# Lipids of the cerebral cortex in aged C57BL/6N mice (reversed-phase positive mode) [1-318 of 637]

Cerebral cortex was dissected from 92-week-old wild-type C57BL/6N mice of both sexes after saline perfusion. Lipids were extracted with methanol and MTBE and measured by reversed-phase liquid chromatography with positive-mode electrospray mass spectrometry.

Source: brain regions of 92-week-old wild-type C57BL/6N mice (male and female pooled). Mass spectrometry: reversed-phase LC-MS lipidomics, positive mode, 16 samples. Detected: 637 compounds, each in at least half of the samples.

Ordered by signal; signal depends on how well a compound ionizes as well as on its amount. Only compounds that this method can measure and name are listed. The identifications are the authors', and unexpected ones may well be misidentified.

PC 16:0_18:1
PC 16:0_16:0
PC 16:0_18:0
PC 16:0_22:6
PC 18:0_20:4
SM 18:1;O2/18:0
PC 18:0_22:6
PC 18:1_18:1
PC 16:0_16:1
PC 18:1_22:6
PC 18:1_20:4
PE 38:6
PC 16:0_18:2
SM 18:2;O2/18:0
PC 14:0_16:0
PC O-32:0
PC O-34:1 or PC P-34:0
PE O-37:1 or PE P-37:0
PC 16:0_20:3
SM 42:2;O2
PE P-38:4 or PE O-38:5
Cer 18:1;O2/18:0
PC 16:0_22:4
PE 18:1_18:1
DG 18:0_20:4
PC P-32:0 or PC O-32:1
PE P-36:1 or PE O-36:2
PE P-18:1_22:4 or PE O-18:2_22:4
PC 18:0_22:4
PE 18:0_22:4
PE 36:4
SM 20:1;O2/18:0
PE P-18:1_16:0 or PE O-18:2_16:0
PC 17:0_18:1
Cholesterol
PE O-18:1_22:4 or PE P-18:0_22:4
Cer 18:2;O2/18:0
PE P-18:1_20:1 or PE O-18:2_20:1
PC 18:1_18:2
GlcCer 18:1;O2/24:1
PE P-36:4 or PE O-36:5
PC 16:0_17:1
SM 18:1;O2/16:0
PC 18:0_20:1
PC 18:1_20:1
PC 31:1
DG 18:0_18:1
PC 15:0_16:0
HexCer 18:2;O2/24:1
SHexCer 18:1;O2/24:1
PC 20:1_20:4
HexCer 18:1;O2/22:0
PC O-34:0
GlcCer 42:1;O2
PS 18:1_18:1
PE O-38:6 or PE P-38:5
HexCer 18:1;O2/18:0
LPE 22:6
HexCer 18:1;O2/24:2
SM 18:1;O2/22:0
HexCer 18:1;O2/20:0
HexCer 18:1;O2/23:0
SM 15:0;O2/21:0
PI 36:4
LPC 18:1
PS 18:0_22:4
PC 20:1_20:1
PC 18:1_20:3
DG 16:0_18:1
PC 18:0_18:0
LPC 16:0
PE O-37:2 or PE P-37:1
PC 36:1
Cer 18:1;O2/24:1
CAR 16:0
PC O-36:3 or PC P-36:2
HexCer 18:2;O2/22:0
PC 42:7
PC 38:3
LPE 18:1
HexCer 18:1;O2/26:5
HexCer 19:1;O2/24:1
PC O-38:1 or PC P-38:0
PC 16:0_22:5
Cer 20:1;O2/18:0
PC 17:0_20:4
HexCer d41:2
PE 18:0_22:5
PC 20:4_22:6
PI 34:0
PC 37:1
PC 38:2
PE 18:1_20:3
PE 18:0_20:3
SM 40:2;O2
PC 16:0_24:4
PE 44:12
PC 22:0_18:1
PE P-18:1_20:2 or PE O-18:2_20:2
PC 20:4_20:4
LPE 18:0
PE 18:1_18:2
DG 16:0_20:4
PE O-39:5 or PE P-39:4
PE P-36:3 or PE O-36:4
PC O-36:4 or PC P-36:3
PC 20:2_20:4
SM 36:1;O2
PC O-34:2 or PC P-34:1
PC 22:6_22:6
PE O-34:1
PC 18:2_20:4
PE P-18:1_20:3 or PE O-18:2_20:3
PC 18:0_20:3
PE O-42:11
PS 22:4_22:6
PE O-40:10 or PE P-40:9
PC 17:0_22:6
PE 18:1_20:1
PE 18:0_20:1
PE O-38:5 or PE P-38:4
PI 40:6
PI 38:6
SM 18:1;O2/23:0
PC O-36:2 or PC P-36:1
PC 37:2
DG 18:1_20:4
PC 17:1_18:1
PC 34:0
PC 36:4
PG 16:0_18:1
DG 18:0_22:6
PC 16:1_20:4
CAR 18:1
PS 22:6_22:6
SM 40:0;O3
DG 18:2_20:4
SM 38:0;O3
SHexCer 18:1;O2/24:0
PC 16:1_22:6
SM 42:1;O2
SHexCer 18:1;O2/24:1;O
PC 37:0
PC 16:0_17:0
TG 16:0_16:0_18:1
HexCer 18:1;O2/24:1
Sphingosine
SHexCer 18:1;O2/24:0;O
PC P-38:6 or PC O-38:7
Cer 18:1;O2/23:0
DG 16:0_18:0
SM 42:0;O2
PE O-42:9 or PE P-42:8
PE 16:1_18:1
LPE 20:1
HexCer 18:0;O2/24:1
DG 18:0_18:0
TG 16:0_17:1_18:1
TG 50:0
PC O-36:1 or PC P-36:0
PE P-18:1_22:1 or PE O-18:2_22:1
PE O-42:10
DG 18:1_18:1
PC O-38:6
PC 41:2
TG 14:0_16:0_18:0
DG 34:1
PE P-18:1_22:5 or PE O-18:2_22:5
PC 18:1_24:1
PC 18:0_24:4
PC 18:0_22:5
SHexCer 18:1;O2/24:2
TG 16:0_18:0_18:1
BMP 22:6_22:6
PE O-40:6 or PE O-40:7
PE O-36:1
HexCer 18:0;O3/21:1;O
PE P-16:0_24:4 or PE O-16:1_24:4
CAR 14:0
CAR 18:0
PG 18:2_18:2
PE 42:10
LPC 20:4
PE 19:0_18:1
PC 41:5
DG 18:0_20:1
PC O-32:1 or PC P-32:0
HexCer 18:2;O2/23:0
LPE 20:4
LPC 18:0
PC 24:0_18:1
HexCer 18:2;O2/20:0
HexCer 18:1;O2/25:0
PE P-38:5 or PE O-38:6
PE 16:0_20:3
PE O-40:4
PC 20:0_20:4
PC O-39:7 or PC P-39:6
SM 34:0;O2
PC O-38:5
PS 38:3
DG 16:0_16:0
PC 40:7
PE 42:7
PE P-20:0_20:4 or PE O-20:1_20:4
PC 18:0_24:6
PE O-40:8
PE 16:0_22:5
LPC 22:6
PC 36:2
PE O-40:9
PI 36:1
LPE 16:0
PC 38:1
PE O-18:2_20:4 or PE P-18:1_20:4
PC 16:0_18:3
SHexCer 18:1;O2/23:0
PE 40:6
PE 16:1_20:4
DG 18:0_18:2
HexCer 37:0;O3
PC 35:0
PE O-40:5 or PE P-40:4
PC O-38:3 or PC P-38:2
SHexCer 18:1;O2/22:0
PC 38:5
PS 38:5
SM 38:0;O2
HexCer 16:2;O2/24:0
DG 18:0_22:4
PS 18:0_20:1
PC O-42:4 or PC P-42:3
DG 18:0_20:3
LPE O-18:1 or LPE P-18:0
SM 42:0;O3
TG 16:0_18:1_22:6
Cer 42:1;O2
HexCer 18:1;O2/22:1
PE 40:7
PC O-30:0
TG 16:0_16:0_22:6
TG 16:0_18:0_20:0
SM 42:1;O3
HexCer 18:1;O2/24:0
CAR 20:4
PE 17:0_20:4
TG 16:0_18:1_18:1
Cer 18:2;O2/20:0
PG 16:0_16:0
PC 38:4
Cer 41:1;O2
PC 22:1_20:4
PC 21:0_18:1
PE O-22:4 or PE P-22:3
PC 36:5
HexCer d42:3
PC O-40:7 or PC P-40:6
HexCer 18:0;O2/24:2
DG 18:1_20:1
PC 42:6
PE O-33:1 or PE P-33:0
PE P-36:2 or PE O-36:3
PE 16:1_22:6
PS 40:1
PS 44:12
PC 23:0_18:1
SM 36:2;O3
PS 40:7
PC 18:2_18:2
TG 16:0_18:0_22:6
PS 40:2
PE P-16:0_16:1
SM 43:2;O2
PI 38:4
PC O-36:0
PE 41:6
PE P-38:0 or PE O-38:1
LPE O-18:2
PC O-38:4 or PC P-38:3
Cer 18:2;O2/24:1
SHexCer 18:1;O2/22:1
TG 56:7
Cer 34:1;O2
PC P-40:7 or PC O-40:8
PC 42:9
PC 42:5
SHexCer 18:1;O2/25:1
HexCer d43:3
Cer 18:0;O2/18:0
PE P-37:1 or PE O-37:2
SM 39:1;O2
HexCer 18:0;O2/22:0
PE 17:0_18:1
Hex2Cer 18:1;O2/18:0
PC 24:1_20:4
PC 22:0_18:2
DG 16:0_22:4
PE 21:1
PE P-40:1 or PE O-40:2
PE 42:9
PS 42:10
PC 32:2
PI-Cer d38:4;O
PE P-40:3 or PE O-40:4
PC 34:3
PC 14:0_16:1
PS 38:2
PC 14:0_20:4
Cer 40:1;O2
PE 18:0_24:4
TG O-56:13
HexCer 18:1;O2/16:0
PC 39:5
PC O-38:2 or PC P-38:1
HexCer 19:2;O2/24:0
Sphinganine
PC 58:6
PC O-38:5 or PC P-38:4

Phosphatidylcholines, especially PC 16:0_18:1 and PC 16:0_16:0, lead the list, with docosahexaenoic and arachidonic acid species such as PC 16:0_22:6 and PC 18:0_20:4 close behind. Positive mode favours choline lipids, so PE, PS and cholesterol are under-represented relative to their true amounts.